Title: Gephyrin pull-down with DARPin-hFc 27F3 versus control DARPin from mouse cortex and hippocampus

DARPins are small engineered ankyrin-repeat binding proteins selected in vitro. Clone 27F3, fused to a human Fc, binds only full-length gephyrin and prefers the principal synaptic P1 isoform. It was used to capture gephyrin complexes from cortex and hippocampus lysates of adult C57BL/6J mice, with the non-binding DARPin E3_5-Fc as control. The captured proteins were identified by label-free mass spectrometry.

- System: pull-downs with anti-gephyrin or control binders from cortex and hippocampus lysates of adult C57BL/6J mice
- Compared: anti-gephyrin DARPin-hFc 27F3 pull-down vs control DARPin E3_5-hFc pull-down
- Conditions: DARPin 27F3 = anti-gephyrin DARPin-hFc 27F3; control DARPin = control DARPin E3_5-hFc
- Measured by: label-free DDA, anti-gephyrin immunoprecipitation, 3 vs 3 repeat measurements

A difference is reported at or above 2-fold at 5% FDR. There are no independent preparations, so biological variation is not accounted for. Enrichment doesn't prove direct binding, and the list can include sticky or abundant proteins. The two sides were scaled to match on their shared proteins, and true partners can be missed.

Of 163 proteins tested, 48 were enriched.

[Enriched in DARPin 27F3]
- Camk2b (Calcium/calmodulin-dependent protein kinase type II subunit beta); 20x, 3/3 agree
- Camk2a (Calcium/calmodulin-dependent protein kinase type II subunit alpha); 9.2x, 3/3 agree
- Map2 (Microtubule-associated protein 2); 7.4x, 3/3 agree
- Eef1a1 (Elongation factor 1-alpha 1); 6.2x, 3/3 agree
- Hspa8 (Heat shock cognate 71 kDa protein); 5x, 3/3 agree
- Ina (Alpha-internexin); 4.6x, 3/3 agree
- Hnrnph1 (Heterogeneous nuclear ribonucleoprotein H); 4.4x, 3/3 agree
- Rbmxl1 (RNA binding motif protein, X-linked-like-1); 4.1x, 3/3 agree
- Srcin1 (SRC kinase signaling inhibitor 1); 3.6x, 3/3 agree
- Ddx5 (Probable ATP-dependent RNA helicase DDX5); 3.3x, 3/3 agree
- Tubb2a (Tubulin beta-2A chain); 3x, 3/3 agree
- Map6 (Microtubule-associated protein 6); 2.8x, 3/3 agree
- Tubb4a (Tubulin beta-4A chain); 2.7x, 3/3 agree
- Ppp3ca (Protein phosphatase 3 catalytic subunit alpha); 2.6x, 3/3 agree
- Nefm (Neurofilament medium polypeptide); 2.6x, 3/3 agree
- Ap2a1 (AP-2 complex subunit alpha-1); 2.6x, 3/3 agree
- Tubb4b (Tubulin beta-4B chain); 2.3x, 3/3 agree
- Dpysl2 (Dihydropyrimidinase-related protein 2); 2.1x, 3/3 agree
- Cnp (2',3'-cyclic-nucleotide 3'-phosphodiesterase); 2.1x, 3/3 agree
- Hnrnpu (Heterogeneous nuclear ribonucleoprotein U); 2.1x, 3/3 agree

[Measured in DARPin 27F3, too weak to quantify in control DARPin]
- Iqsec3 (IQ motif and SEC7 domain-containing protein 3); 3/3 replicates
- Enah (Protein enabled homolog); 3/3 replicates
- Arhgap32 (Rho GTPase-activating protein 32); 3/3 replicates
- Gphn (Gephyrin); 3/3 replicates
- Dynll2 (Dynein light chain 2, cytoplasmic); 3/3 replicates
- Q922C1 (Uncharacterized protein C19orf44 homolog); 3/3 replicates
- Khsrp (Far upstream element-binding protein 2); 3/3 replicates
- Iqsec1 (IQ motif and SEC7 domain-containing protein 1); 3/3 replicates
- Insyn2a (Inhibitory synaptic factor 2A); 3/3 replicates
- Arhgef9 (Rho guanine nucleotide exchange factor 9); 3/3 replicates
- Iqsec2 (IQ motif and SEC7 domain-containing protein 2); 3/3 replicates
- Pfn2 (Profilin-2); 3/3 replicates
- Glrb (Glycine receptor subunit beta); 3/3 replicates
- Sirt2 (NAD-dependent protein deacetylase sirtuin-2); 3/3 replicates
- Hspa5 (Endoplasmic reticulum chaperone BiP); 3/3 replicates
- Tubb5 (Tubulin beta-5 chain); 3/3 replicates
- Hsph1 (Heat shock protein 105 kDa); 3/3 replicates
- Tubb3 (Tubulin beta-3 chain); 3/3 replicates
- Glra2 (Glycine receptor subunit alpha-2); 3/3 replicates
- Magi3 (Membrane-associated guanylate kinase, WW and PDZ domain-containing protein 3); 3/3 replicates
- Insyn1 (Inhibitory synaptic factor 1); 3/3 replicates
- Prdx5 (Peroxiredoxin-5, mitochondrial); 3/3 replicates
- Gabrb3 (Gamma-aminobutyric acid receptor subunit beta-3); 3/3 replicates
- Gabra1 (Gamma-aminobutyric acid receptor subunit alpha-1); 3/3 replicates
- Glul (Glutamine synthetase); 3/3 replicates
- Pura (Transcriptional activator protein Pur-alpha); 3/3 replicates
- Nlgn2 (Neuroligin-2); 3/3 replicates
- Bcas1 (Breast carcinoma-amplified sequence 1 homolog); 3/3 replicates

The proteins detected only in this pull-down and not in the control are mostly inhibitory synapse components: gephyrin, collybistin (Arhgef9), IQSEC1-3, INSYN1 and INSYN2A, profilin-2, Mena (Enah), dynein light chain 2 and the glycine receptor beta subunit. CaMKII alpha and beta, MAP2 and neurofilament proteins are more modestly enriched.